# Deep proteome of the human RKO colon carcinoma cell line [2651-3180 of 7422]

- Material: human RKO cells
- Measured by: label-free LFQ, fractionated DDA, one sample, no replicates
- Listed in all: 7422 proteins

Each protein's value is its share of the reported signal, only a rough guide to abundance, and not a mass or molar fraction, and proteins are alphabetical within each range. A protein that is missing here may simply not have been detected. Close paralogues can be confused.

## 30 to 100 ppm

| Gene | Name |
| --- | --- |
| A0A1W2PRB8 | Cofactor required for Sp1 transcriptional activation subunit 6 |
| AAAS | Aladin |
| AAK1 | AP2-associated protein kinase 1 |
| AAR2 | Protein AAR2 homolog |
| ABCB7 | Iron-sulfur clusters transporter ABCB7, mitochondrial |
| ABCC1 | Multidrug resistance-associated protein 1 |
| ACADS | Short-chain specific acyl-CoA dehydrogenase, mitochondrial |
| ACAP2 | Arf-GAP with coiled-coil, ANK repeat and PH domain-containing protein 2 |
| ACOT13 | Acyl-coenzyme A thioesterase 13 |
| ACTG1 | Actin, cytoplasmic 2 |
| ACTR10 | Actin-related protein 10 |
| ACTR1B | Beta-centractin |
| ADI1 | Acireductone dioxygenase |
| ADPGK | ADP-dependent glucokinase |
| AGFG1 | Arf-GAP domain and FG repeat-containing protein 1 |
| AGPAT5 | 1-acyl-sn-glycerol-3-phosphate acyltransferase epsilon |
| ALDH4A1 | Delta-1-pyrroline-5-carboxylate dehydrogenase, mitochondrial |
| ALDH5A1 | Succinate-semialdehyde dehydrogenase, mitochondrial |
| ALG1 | Chitobiosyldiphosphodolichol beta-mannosyltransferase |
| AMDHD2 | N-acetylglucosamine-6-phosphate deacetylase |
| ANAPC2 | Anaphase-promoting complex subunit 2 |
| ANKRD28 | Serine/threonine-protein phosphatase 6 regulatory ankyrin repeat subunit A |
| ANKRD44 | Serine/threonine-protein phosphatase 6 regulatory ankyrin repeat subunit B |
| ANKRD52 | Serine/threonine-protein phosphatase 6 regulatory ankyrin repeat subunit C |
| ANTXR2 | Anthrax toxin receptor |
| AP3M1 | AP-3 complex subunit mu-1 |
| AP3S1 | AP-3 complex subunit sigma-1 |
| APIP | Methylthioribulose-1-phosphate dehydratase |
| APPL1 | DCC-interacting protein 13-alpha |
| ARFGAP3 | ADP-ribosylation factor GTPase-activating protein 3 |
| ARGLU1 | Arginine and glutamate-rich protein 1 |
| ARHGAP17 | Rho GTPase-activating protein 17 |
| ARHGAP5 | Rho GTPase-activating protein 5 |
| ARHGEF18 | Rho/Rac guanine nucleotide exchange factor 18 |
| ARL1 | ADP-ribosylation factor-like protein 1 |
| ARL6IP5 | PRA1 family protein 3 |
| ARMCX3 | Armadillo repeat-containing X-linked protein 3 |
| ASH2L | Set1/Ash2 histone methyltransferase complex subunit ASH2 |
| ATG3 | Ubiquitin-like-conjugating enzyme ATG3 |
| ATP5IF1 | ATPase inhibitor, mitochondrial |
| ATP6V1D | V-type proton ATPase subunit D |
| ATP6V1H | V-type proton ATPase subunit H |
| AUP1 | Lipid droplet-regulating VLDL assembly factor AUP1 |
| AURKB | Aurora kinase B |
| AXL | Tyrosine-protein kinase receptor UFO |
| BAG5 | BAG family molecular chaperone regulator 5 |
| BAIAP2 | BAR/IMD domain-containing adapter protein 2 |
| BCKDK | Branched-chain alpha-ketoacid dehydrogenase kinase |
| BCS1L | Mitochondrial chaperone BCS1 |
| BIN1 | Myc box-dependent-interacting protein 1 |
| BLM | RecQ-like DNA helicase BLM |
| BLOC1S2 | Biogenesis of lysosome-related organelles complex 1 subunit 2 |
| BPTF | Bromodomain PHD finger transcription factor |
| BRD3 | Bromodomain-containing protein 3 |
| BRK1 | Protein BRICK1 |
| BROX | BRO1 domain-containing protein BROX |
| BUB1B | Mitotic checkpoint serine/threonine-protein kinase BUB1 beta |
| BUD31 | Protein BUD31 homolog |
| CA2 | Carbonic anhydrase 2 |
| CAMK1 | Calcium/calmodulin-dependent protein kinase type 1 |
| CAPN7 | Calpain-7 |
| CASP8 | Caspase-8 |
| CCDC12 | Coiled-coil domain-containing protein 12 |
| CCDC25 | Coiled-coil domain-containing protein 25 |
| CCDC51 | Mitochondrial potassium channel |
| CCDC93 | Coiled-coil domain-containing protein 93 |
| CCNA2 | Cyclin-A2 |
| CCNB1 | G2/mitotic-specific cyclin-B1 |
| CCNK | Cyclin-K |
| CCS | Copper chaperone for superoxide dismutase |
| CD59 | CD59 glycoprotein |
| CDC20 | Cell division cycle protein 20 homolog |
| CDC23 | Cell division cycle protein 23 homolog |
| CDC42BPB | Serine/threonine-protein kinase MRCK beta |
| CDCA8 | Borealin |
| CDK17 | Cyclin-dependent kinase 17 |
| CDK6 | Cyclin-dependent kinase 6 |
| CDK7 | Cyclin-dependent kinase 7 |
| CDK9 | Cyclin-dependent kinase 9 |
| CEP250 | Centrosome-associated protein CEP250 |
| CEP295 | Centrosomal protein of 295 kDa |
| CFAP20 | Cilia- and flagella-associated protein 20 |
| CHAF1A | Chromatin assembly factor 1 subunit A |
| CHCHD4 | Mitochondrial intermembrane space import and assembly protein 40 |
| CHCHD6 | MICOS complex subunit MIC25 |
| CHD7 | Chromodomain-helicase-DNA-binding protein 7 |
| CHMP4A | Charged multivesicular body protein 4a |
| CHMP5 | Charged multivesicular body protein 5 |
| CKAP2 | Cytoskeleton-associated protein 2 |
| CLASP2 | CLIP-associating protein 1 |
| CLEC11A | C-type lectin domain family 11 member A |
| CLPTM1 | Putative lipid scramblase CLPTM1 |
| CMAS | N-acylneuraminate cytidylyltransferase |
| CMSS1 | Protein CMSS1 |
| CNOT3 | CCR4-NOT transcription complex subunit 3 |
| COA7 | Cytochrome c oxidase assembly factor 7 |
| COG2 | Conserved oligomeric Golgi complex subunit 2 |
| COG4 | Conserved oligomeric Golgi complex subunit 4 |
| COG5 | Conserved oligomeric Golgi complex subunit 5 |
| COPS7B | COP9 signalosome complex subunit 7b |
| CPT1A | Carnitine O-palmitoyltransferase 1, liver isoform |
| CRABP2 | Cellular retinoic acid-binding protein 2 |
| CRACD | Capping protein-inhibiting regulator of actin dynamics |
| CRLF3 | Cytokine receptor-like factor 3 |
| CTSZ | Cathepsin Z |
| CUL5 | Cullin-5 |
| CWC22 | Pre-mRNA-splicing factor CWC22 homolog |
| DAP | Death-associated protein 1 |
| DAPK3 | Death-associated protein kinase 3 |
| DBR1 | Lariat debranching enzyme |
| DDA1 | DET1- and DDB1-associated protein 1 |
| DDAH2 | Putative hydrolase DDAH2 |
| DDX49 | Probable ATP-dependent RNA helicase DDX49 |
| DDX52 | Probable ATP-dependent RNA helicase DDX52 |
| DERA | Deoxyribose-phosphate aldolase |
| DHRS7 | Dehydrogenase/reductase SDR family member 7 |
| DICER1 | Endoribonuclease Dicer |
| DIP2B | Disco-interacting protein 2 homolog B |
| DKFZp667P103 | Splicing regulatory glutamine/lysine-rich protein 1 |
| DLGAP5 | Disks large-associated protein 5 |
| DMAC1 | Distal membrane-arm assembly complex protein 1 |
| DNAAF10 | Dynein axonemal assembly factor 10 |
| DNAJB4 | DnaJ homolog subfamily B member 4 |
| DNAJC5 | DnaJ homolog subfamily C member 5 |
| DPH5 | Diphthine methyl ester synthase |
| DRAP1 | Dr1-associated corepressor |
| DSG2 | Desmoglein-2 |
| DST | Dystonin |
| DUS3L | tRNA-dihydrouridine(47) synthase [NAD(P)(+)]-like |
| DUSP12 | Dual specificity protein phosphatase 12 |
| EBP | 3-beta-hydroxysteroid-Delta(8),Delta(7)-isomerase |
| EGLN1 | Egl nine homolog 1 |
| EHBP1L1 | EH domain-binding protein 1-like protein 1 |
| EIF1AD | Probable RNA-binding protein EIF1AD |
| EIF2AK4 | eIF-2-alpha kinase GCN2 |
| EIF2B1 | Translation initiation factor eIF2B subunit alpha |
| EIF2B5 | Translation initiation factor eIF2B subunit epsilon |
| EIF4E2 | Eukaryotic translation initiation factor 4E type 2 |
| EIF4EBP1 | Eukaryotic translation initiation factor 4E-binding protein 1 |
| ELMO1 | Engulfment and cell motility protein 1 |
| ELP3 | Elongator complex protein 3 |
| EML3 | Echinoderm microtubule-associated protein-like 3 |
| ERC1 | ELKS/Rab6-interacting/CAST family member 1 |
| ERCC2 | General transcription and DNA repair factor IIH helicase subunit XPD |
| ERGIC3 | Endoplasmic reticulum-Golgi intermediate compartment protein 3 |
| ETNK1 | Ethanolamine kinase 1 |
| EXOC1 | Exocyst complex component 1 |
| EXOC2 | Exocyst complex component 2 |
| EXOC3 | Exocyst complex component 3 |
| EXOC8 | Exocyst complex component 8 |
| EXOSC1 | Exosome complex component CSL4 |
| EZH2 | Histone-lysine N-methyltransferase EZH2 |
| F4ZW66 | NF110b |
| FAH | Fumarylacetoacetase |
| FAHD2A | Oxaloacetate tautomerase FAHD2A, mitochondrial |
| FAM114A2 | Protein FAM114A2 |
| FAM136A | Protein FAM136A |
| FANCD2 | Fanconi anemia group D2 protein |
| FBXO22 | F-box only protein 22 |
| FDFT1 | Squalene synthase |
| FDX1 | Adrenodoxin, mitochondrial |
| FILIP1L | Filamin A-interacting protein 1-like |
| FKBP2 | Peptidyl-prolyl cis-trans isomerase FKBP2 |
| FNDC3A | Fibronectin type-III domain-containing protein 3A |
| FOXK1 | Forkhead box protein K1 |
| FPGS | Folylpolyglutamate synthase, mitochondrial |
| FTH1 | Ferritin heavy chain |
| GADD45GIP1 | Large ribosomal subunit protein mL64 |
| GBA1 | Lysosomal acid glucosylceramidase |
| GCC2 | GRIP and coiled-coil domain-containing protein 2 |
| GCDH | Glutaryl-CoA dehydrogenase, mitochondrial |
| GGA3 | ADP-ribosylation factor-binding protein GGA3 |
| GHITM | Growth hormone-inducible transmembrane protein |
| GID8 | Glucose-induced degradation protein 8 homolog |
| GINS4 | DNA replication complex GINS protein SLD5 |
| GLB1 | Beta-galactosidase |
| GLUL | Glutamine synthetase |
| GMDS | GDP-mannose 4,6 dehydratase |
| GNAI3 | Guanine nucleotide-binding protein G(i) subunit alpha-3 |
| GNE | Bifunctional UDP-N-acetylglucosamine 2-epimerase/N-acetylmannosamine kinase |
| GNG12 | Guanine nucleotide-binding protein G(I)/G(S)/G(O) subunit gamma-12 |
| GNG5 | Guanine nucleotide-binding protein G(I)/G(S)/G(O) subunit gamma-5 |
| GNL3L | Guanine nucleotide-binding protein-like 3-like protein |
| GPAA1 | GPI-anchor transamidase component GPAA1 |
| GPAM | Glycerol-3-phosphate acyltransferase 1, mitochondrial |
| GPATCH8 | G patch domain-containing protein 8 |
| GPD1L | Glycerol-3-phosphate dehydrogenase 1-like protein |
| GPX8 | Glutathione peroxidase |
| GSTM2 | Glutathione S-transferase Mu 2 |
| GTF2E1 | General transcription factor IIE subunit 1 |
| GTF2E2 | Transcription initiation factor IIE subunit beta |
| GTPBP1 | GTP-binding protein 1 |
| GTPBP10 | GTP-binding protein 10 |
| HDHD3 | Haloacid dehalogenase-like hydrolase domain-containing protein 3 |
| HEBP2 | Heme-binding protein 2 |
| HIGD1A | HIG1 domain family member 1A, mitochondrial |
| HMG20A | High mobility group protein 20A |
| HMGA2 | High mobility group protein HMGI-C |
| HOOK3 | Protein Hook homolog 3 |
| HPF1 | Histone PARylation factor 1 |
| HSPA13 | Heat shock 70 kDa protein 13 |
| HTATIP2 | Protein HTATIP2 |
| HTRA2 | Serine protease HTRA2, mitochondrial |
| IFITM2 | IFITM2 protein |
| IGF2BP1 | Insulin-like growth factor 2 mRNA-binding protein 1 |
| IKBIP | Inhibitor of nuclear factor kappa-B kinase-interacting protein |
| ILVBL | 2-hydroxyacyl-CoA lyase 2 |
| INPP1 | Inositol polyphosphate 1-phosphatase |
| INPPL1 | Phosphatidylinositol 3,4,5-trisphosphate 5-phosphatase 2 |
| INTS4 | Integrator complex subunit 4 |
| INTS6 | Integrator complex subunit 6 |
| INTS7 | Integrator complex subunit 7 |
| IQGAP3 | Ras GTPase-activating-like protein IQGAP3 |
| IRF2BP1 | Interferon regulatory factor 2-binding protein 1 |
| ISY1 | Pre-mRNA-splicing factor ISY1 homolog |
| ITGA2 | Integrin alpha-2 |
| ITPRID2 | Protein ITPRID2 |
| IWS1 | Protein IWS1 homolog |
| JMJD1C | Probable JmjC domain-containing histone demethylation protein 2C |
| JUN | Transcription factor Jun |
| KCTD5 | BTB/POZ domain-containing protein KCTD5 |
| KDM2A | Lysine-specific demethylase 2A |
| KDSR | 3-ketodihydrosphingosine reductase |
| KIAA1033 | KIAA1033 protein |
| KIF1C | Kinesin-like protein KIF1C |
| KIF3B | Kinesin-like protein KIF3B |
| KIN | DNA/RNA-binding protein KIN17 |
| KLHDC4 | Kelch domain-containing protein 4 |
| KMT2A | Histone-lysine N-methyltransferase 2A |
| KNOP1 | Lysine-rich nucleolar protein 1 |
| KTI12 | Protein KTI12 homolog |
| L2HGDH | L-2-hydroxyglutarate dehydrogenase, mitochondrial |
| LAMB1 | Laminin subunit beta-1 |
| LAMC1 | Laminin subunit gamma-1 |
| LAMTOR3 | Ragulator complex protein LAMTOR3 |
| LDLR | Low-density lipoprotein receptor |
| LEMD3 | Inner nuclear membrane protein Man1 |
| LGALSL | Galectin-related protein |
| LIMD1 | LIM domain-containing protein 1 |
| LLGL1 | Lethal(2) giant larvae protein homolog 1 |
| LLPH | Protein LLP homolog |
| LMO7 | LIM domain 7 |
| LNPK | Endoplasmic reticulum junction formation protein lunapark |
| LRRC8A | Volume-regulated anion channel subunit LRRC8A |
| LRRFIP2 | Leucine-rich repeat flightless-interacting protein 2 |
| LRSAM1 | E3 ubiquitin-protein ligase LRSAM1 |
| LRWD1 | Leucine-rich repeat and WD repeat-containing protein 1 |
| LSM14B | Protein LSM14 homolog B |
| LTN1 | E3 ubiquitin-protein ligase listerin |
| LTV1 | Protein LTV1 homolog |
| LYRM7 | Complex III assembly factor LYRM7 |
| LZIC | Protein LZIC |
| MAD1L1 | Mitotic spindle assembly checkpoint protein MAD1 |
| MAGT1 | Dolichyl-diphosphooligosaccharide--protein glycosyltransferase subunit MAGT1 |
| MAN2A1 | Alpha-mannosidase 2 |
| MAP1LC3B/MAP1LC3B2 | Microtubule-associated protein 1 light chain 3 beta |
| MAP4K4 | non-specific serine/threonine protein kinase |
| MAP4K5 | Mitogen-activated protein kinase kinase kinase kinase 5 |
| MAP7D1 | MAP7 domain-containing protein 1 |
| MAPKAPK3 | MAP kinase-activated protein kinase 3 |
| MAPRE2 | Microtubule-associated protein RP/EB family member 2 |
| MCFD2 | Multiple coagulation factor deficiency protein 2 |
| MCU | Calcium uniporter protein, mitochondrial |
| MECP2 | Methyl-CpG-binding protein 2 |
| MED1 | Mediator of RNA polymerase II transcription subunit 1 |
| MED27 | Mediator of RNA polymerase II transcription subunit 27 |
| METTL1 | tRNA (guanine-N(7)-)-methyltransferase |
| METTL16 | RNA N(6)-adenosine-methyltransferase METTL16 |
| METTL26 | Methyltransferase-like 26 |
| MIEN1 | Migration and invasion enhancer 1 |
| MMGT1 | ER membrane protein complex subunit 5 |
| MNAT1 | CDK-activating kinase assembly factor MAT1 |
| MORF4L2 | Mortality factor 4-like protein 2 |
| MPHOSPH8 | M-phase phosphoprotein 8 |
| MPI | Mannose-6-phosphate isomerase |
| MPRIP | Myosin phosphatase Rho interacting protein |
| MRE11 | Double-strand break repair protein MRE11 |
| MRPL16 | Large ribosomal subunit protein uL16m |
| MRPL24 | Large ribosomal subunit protein uL24m |
| MRPL27 | Large ribosomal subunit protein bL27m |
| MRPL3 | Large ribosomal subunit protein uL3m |
| MRPL40 | Large ribosomal subunit protein mL40 |
| MRPL45 | Large ribosomal subunit protein mL45 |
| MRPL53 | Large ribosomal subunit protein mL53 |
| MRPS10 | Small ribosomal subunit protein uS10m |
| MRPS16 | Small ribosomal subunit protein bS16m |
| MRPS17 | Small ribosomal subunit protein uS17m |
| MRPS18A | Large ribosomal subunit protein mL66 |
| MRPS24 | Small ribosomal subunit protein uS3m |
| MRPS26 | Small ribosomal subunit protein mS26 |
| MRPS30 | Large ribosomal subunit protein mL65 |
| MTA1 | Metastasis-associated protein MTA1 |
| MYD88 | Myeloid differentiation primary response protein MyD88 |
| MYO18A | Unconventional myosin-XVIIIa |
| NACC1 | Nucleus accumbens-associated protein 1 |
| NBN | Nibrin |
| NCAPG2 | Condensin-2 complex subunit G2 |
| NCDN | Neurochondrin |
| NCS1 | Neuronal calcium sensor 1 |
| NDRG1 | Protein NDRG1 |
| NDUFA12 | NADH dehydrogenase [ubiquinone] 1 alpha subcomplex subunit 12 |
| NDUFA2 | NADH dehydrogenase [ubiquinone] 1 alpha subcomplex subunit 2 |
| NDUFAF1 | Complex I intermediate-associated protein 30, mitochondrial |
| NDUFAF3 | NADH dehydrogenase [ubiquinone] 1 alpha subcomplex assembly factor 3 |
| NDUFAF7 | Protein arginine methyltransferase NDUFAF7, mitochondrial |
| NDUFB11 | NADH dehydrogenase [ubiquinone] 1 beta subcomplex subunit 11, mitochondrial |
| NDUFB6 | NADH dehydrogenase [ubiquinone] 1 beta subcomplex subunit 6 |
| NDUFB9 | NADH dehydrogenase [ubiquinone] 1 beta subcomplex subunit 9 |
| NDUFC2/NDUFC2-KCTD14 | NADH dehydrogenase [ubiquinone] 1 subunit C2 |
| NDUFS4 | NADH dehydrogenase [ubiquinone] iron-sulfur protein 4, mitochondrial |
| NDUFS6 | NADH dehydrogenase [ubiquinone] iron-sulfur protein 6, mitochondrial |
| NEDD4 |  |
| NEK9 | Serine/threonine-protein kinase Nek9 |
| NES | Nestin |
| NFIC | Nuclear factor 1 C-type |
| NHERF2 | Na(+)/H(+) exchange regulatory cofactor NHE-RF2 |
| NIF3L1 | NIF3-like protein 1 |
| NOL7 | U3 small nucleolar RNA-associated protein NOL7 |
| NR2C2AP | Nuclear receptor 2C2-associated protein |
| NT5C3 | 5-nucleotidase |
| NT5DC2 | 5'-nucleotidase domain-containing protein 2 |
| NUB1 | NEDD8 ultimate buster 1 |
| NUCKS1 | Nuclear ubiquitous casein and cyclin-dependent kinase substrate 1 |
| NUDT19 | Acyl-coenzyme A diphosphatase NUDT19 |
| NUDT2 | Bis(5'-nucleosyl)-tetraphosphatase [asymmetrical] |
| NUP35 | Nucleoporin NUP35 |
| NUSAP1 | Nucleolar and spindle-associated protein 1 |
| OCRL | Inositol polyphosphate 5-phosphatase OCRL |
| ORC2 | Origin recognition complex subunit 2 |
| ORC3 | Origin recognition complex subunit 3 |
| ORC4 | Origin recognition complex subunit 4 |
| OS9 | Protein OS-9 |
| OTUD4 | OTU domain-containing protein 4 |
| OTULIN | Ubiquitin thioesterase otulin |
| P4HA2 | Prolyl 4-hydroxylase subunit alpha-2 |
| PAK1 | Serine/threonine-protein kinase PAK 1 |
| PAK1IP1 | p21-activated protein kinase-interacting protein 1 |
| PAK4 | Serine/threonine-protein kinase PAK 4 |
| PALLD | Palladin |
| PANK2 | Pantothenate kinase 2, mitochondrial |
| PANK4 | 4'-phosphopantetheine phosphatase |
| PATL1 | Protein PAT1 homolog 1 |
| PAXBP1 | PAX3- and PAX7-binding protein 1 |
| PCYT2 | Ethanolamine-phosphate cytidylyltransferase |
| PDCD4 | Programmed cell death protein 4 |
| PEX19/DCAF8 | Peroxisomal biogenesis factor 19 |
| PEX5 | Peroxisomal targeting signal 1 receptor |
| PHC2 | Polyhomeotic-like protein 2 |
| PHLDA2 | Pleckstrin homology-like domain family A member 2 |
| PHPT1 | 14 kDa phosphohistidine phosphatase |
| PIGS | GPI-anchor transamidase component PIGS |
| PIH1D1 | PIH1 domain-containing protein 1 |
| PIP4K2C | Phosphatidylinositol 5-phosphate 4-kinase type-2 gamma |
| PNKP | Bifunctional polynucleotide phosphatase/kinase |
| PNO1 | RNA-binding protein PNO1 |
| PNPLA6 | Patatin-like phospholipase domain-containing protein 6 |
| POGZ | Pogo transposable element with ZNF domain |
| POLA1 | DNA polymerase alpha catalytic subunit |
| POLR1F | DNA-directed RNA polymerase I subunit RPA43 |
| POLR2L | DNA-directed RNA polymerases I, II, and III subunit RPABC5 |
| POLR3A | DNA-directed RNA polymerase III subunit RPC1 |
| POLRMT | DNA-directed RNA polymerase, mitochondrial |
| POM121C | Nuclear envelope pore membrane protein POM 121C |
| POTEE | POTE ankyrin domain family member E |
| PPAN | Suppressor of SWI4 1 homolog |
| PPCS | Phosphopantothenate--cysteine ligase |
| PPIL2 | RING-type E3 ubiquitin-protein ligase PPIL2 |
| PPP1R2 | PPP1R2 protein |
| PPP1R9B | Neurabin-2 |
| PPP4R3B | Serine/threonine-protein phosphatase 4 regulatory subunit 3B |
| PPP6C | Serine/threonine-protein phosphatase 6 catalytic subunit |
| PRKACB | cAMP-dependent protein kinase catalytic subunit beta |
| PRKCI | Protein kinase C |
| PRP4K | Serine/threonine-protein kinase PRP4 homolog |
| PRPF39 | Pre-mRNA-processing factor 39 |
| PTMS | Parathymosin |
| PTP4A2 | Protein tyrosine phosphatase type IVA 2 |
| PTRH1 | Peptidyl-tRNA hydrolase |
| PTRH2 | Peptidyl-tRNA hydrolase 2, mitochondrial |
| PTRHD1 | Putative peptidyl-tRNA hydrolase PTRHD1 |
| PURA | Transcriptional activator protein Pur-alpha |
| QRICH1 | Transcriptional regulator QRICH1 |
| QTRT1 | Queuine tRNA-ribosyltransferase catalytic subunit 1 |
| RAB11FIP1 | Rab11 family-interacting protein 1 |
| RAB11FIP5 | Rab11 family-interacting protein 5 |
| RABEPK | Rab9 effector protein with kelch motifs |
| RABGEF1 | Rab5 GDP/GTP exchange factor |
| RACGAP1 | Rac GTPase-activating protein 1 |
| RANBP6 | Ran-binding protein 6 |
| RAP2B | Ras-related protein Rap-2b |
| RBBP6 | E3 ubiquitin-protein ligase RBBP6 |
| RBM19 | Probable RNA-binding protein 19 |
| RBM42 | RNA-binding protein 42 |
| RBM6 | RNA-binding protein 6 |
| RBPJ | Recombining binding protein suppressor of hairless |
| RCC1L | RCC1-like G exchanging factor-like protein |
| RCOR1 | REST corepressor 1 |
| RFK | Riboflavin kinase |
| RIN1 | Ras and Rab interactor 1 |
| RIPOR1 | Rho family-interacting cell polarization regulator 1 |
| RLIG1 | RNA ligase 1 |
| RNASEH2A | Ribonuclease H2 subunit A |
| RNASEH2B | Ribonuclease H2 subunit B |
| RNF2 | E3 ubiquitin-protein ligase RING2 |
| RNF213 | E3 ubiquitin-protein ligase RNF213 |
| ROMO1 | Reactive oxygen species modulator 1 |
| RPAP1 | RNA polymerase II-associated protein 1 |
| RPIA | Ribose-5-phosphate isomerase |
| RPS19BP1 | Active regulator of SIRT1 |
| RRN3 | RNA polymerase I-specific transcription initiation factor RRN3 |
| RRP15 | RRP15-like protein |
| RTKN | Rhotekin |
| RUFY1 | RUN and FYVE domain-containing protein 1 |
| S100A10 | Protein S100-A10 |
| SAP30BP | SAP30-binding protein |
| SAR1B | Small COPII coat GTPase SAR1B |
| SCAMP1 | Secretory carrier-associated membrane protein 1 |
| SCAMP2 | Secretory carrier-associated membrane protein 2 |
| SCARB1 | Scavenger receptor class B member 1 |
| SCCPDH | Saccharopine dehydrogenase-like oxidoreductase |
| SCFD1 | Sec1 family domain-containing protein 1 |
| SCO2 | Protein SCO2 homolog, mitochondrial |
| SEC24A | Protein transport protein Sec24A |
| SEC62 | Translocation protein SEC62 |
| SENP3 | Sentrin-specific protease 3 |
| SEPTIN3 | Neuronal-specific septin-3 |
| SETD3 | Actin-histidine N-methyltransferase |
| SETD7 | Histone-lysine N-methyltransferase SETD7 |
| SF3B4 | Splicing factor 3B subunit 4 |
| SH2D4A | SH2 domain-containing protein 4A |
| SH3BP5L | SH3 domain-binding protein 5-like |
| SHMT1 | Serine hydroxymethyltransferase, cytosolic |
| SHTN1 | Shootin-1 |
| SIL1 | Nucleotide exchange factor SIL1 |
| SIPA1L1 | Signal-induced proliferation-associated 1-like protein 1 |
| SLC25A12 | Electrogenic aspartate/glutamate antiporter SLC25A12, mitochondrial |
| SLC2A1 | Solute carrier family 2, facilitated glucose transporter member 1 |
| SLC38A5 | Sodium-coupled neutral amino acid transporter 5 |
| SLC39A14 | Metal cation symporter ZIP14 |
| SMAD1 | Mothers against decapentaplegic homolog 1 |
| SMAP2 | Stromal membrane-associated protein 2 |
| SMG8 | Nonsense-mediated mRNA decay factor SMG8 |
| SNX27 | Sorting nexin-27 |
| SPTLC2 | Serine palmitoyltransferase 2 |
| SRC | Proto-oncogene tyrosine-protein kinase Src |
| SRPK2 | SRSF protein kinase 2 |
| SSU72 | RNA polymerase II subunit A C-terminal domain phosphatase SSU72 |
| STAMBP | STAM-binding protein |
| STAT2 | Signal transducer and activator of transcription 2 |
| STAT6 | Signal transducer and activator of transcription 6 |
| STC1 | Stanniocalcin-1 |
| STRN4 | Striatin-4 |
| STX12 | Syntaxin-12 |
| STX4 | Syntaxin-4 |
| STX7 | Syntaxin-7 |
| STX8 | Syntaxin-8 |
| SUMF2 | Inactive C-alpha-formylglycine-generating enzyme 2 |
| TAB1 | TGF-beta-activated kinase 1 and MAP3K7-binding protein 1 |
| TACC1 | Transforming acidic coiled-coil-containing protein 1 |
| TASOR2 | Protein TASOR 2 |
| TBC1D9B | TBC1 domain family member 9B |
| TBCC | Tubulin-specific chaperone C |
| TEX264 | Testis-expressed protein 264 |
| THOC5 | THO complex subunit 5 |
| THYN1 | Thymocyte nuclear protein 1 |
| TIMELESS | Protein timeless homolog |
| TK1 | Thymidine kinase, cytosolic |
| TLK2 | Serine/threonine-protein kinase tousled-like 2 |
| TMA16 | Translation machinery-associated protein 16 |
| TMBIM6 | Bax inhibitor 1 |
| TMEM126A | Transmembrane protein 126A |
| TMEM70 | Transmembrane protein 70, mitochondrial |
| TNPO2 | Transportin-2 |
| TOE1 | Target of EGR1 protein 1 |
| TOPBP1 | DNA topoisomerase 2-binding protein 1 |
| TP53RK | EKC/KEOPS complex subunit TP53RK |
| TRIM26 | Tripartite motif-containing protein 26 |
| TRIM32 | E3 ubiquitin-protein ligase TRIM32 |
| TRIP11 | Thyroid receptor-interacting protein 11 |
| TSC1 | Hamartin |
| TSEN34 | tRNA-splicing endonuclease subunit Sen34 |
| TSTD1 | Thiosulfate:glutathione sulfurtransferase |
| TTC19 | Tetratricopeptide repeat protein 19, mitochondrial |
| TUT7 | Terminal uridylyltransferase 7 |
| TXN2 | Thioredoxin, mitochondrial |
| TXNDC9 | Thioredoxin domain-containing protein 9 |
| UAP1L1 | UDP-N-acetylhexosamine pyrophosphorylase-like protein 1 |
| UBA5 | Ubiquitin-like modifier-activating enzyme 5 |
| UBAP2 | Ubiquitin-associated protein 2 |
| UBE2A | Ubiquitin-conjugating enzyme E2 A |
| UBE2R2 | Ubiquitin-conjugating enzyme E2 R2 |
| UBE4B | Ubiquitin conjugation factor E4 B |
| UBR1 | E3 ubiquitin-protein ligase UBR1 |
| UBR2 | E3 ubiquitin-protein ligase UBR2 |
| UBXN4 | UBX domain-containing protein 4 |
| UNG | Uracil-DNA glycosylase |
| UQCR10 | Cytochrome b-c1 complex subunit 9 |
| URM1 | Ubiquitin-related modifier 1 |
| USP19 | Ubiquitin carboxyl-terminal hydrolase |
| USP36 | Ubiquitin carboxyl-terminal hydrolase 36 |
| USP48 | Ubiquitin carboxyl-terminal hydrolase 48 |
| USP8 | Ubiquitin carboxyl-terminal hydrolase 8 |
| UTP11 | Probable U3 small nucleolar RNA-associated protein 11 |
| UTRN | Utrophin |
| VAMP7 | Vesicle-associated membrane protein 7 |
| VIRMA | Protein virilizer homolog |
| VMA12 | Vacuolar ATPase assembly protein VMA12 |
| VPS18 | Vacuolar protein sorting-associated protein 18 homolog |
| VPS28 | Vacuolar protein sorting-associated protein 28 homolog |
| VPS45 | Vacuolar protein sorting-associated protein 45 |
| VTI1B | Vesicle transport through interaction with t-SNAREs homolog 1B |
| WASF2 | Actin-binding protein WASF2 |
| WASHC5 | WASH complex subunit 5 |
| WASL | Actin nucleation-promoting factor WASL |
| WBP2 | WW domain binding protein 2 |
| WDR6 | tRNA (34-2'-O)-methyltransferase regulator WDR6 |
| WDR70 | WD repeat-containing protein 70 |
| WNK1 | Serine/threonine-protein kinase WNK1 |
| XPC | DNA repair protein complementing XP-C cells |
| XPNPEP3 | Xaa-Pro aminopeptidase 3 |
| XPO4 | Exportin-4 |
| XPO6 | Exportin-6 |
| XRCC4 | DNA repair protein XRCC4 |
| XRN1 | 5'-3' exoribonuclease 1 |
| XYLB | Xylulose kinase |
| YRDC | Threonylcarbamoyl-AMP synthase |
| YTHDC1 | YTH domain-containing protein 1 |
| ZC3H7A | Zinc finger CCCH domain-containing protein 7A |
| ZC3HC1 | Zinc finger C3HC-type protein 1 |
| ZMYM4 | Zinc finger MYM-type protein 4 |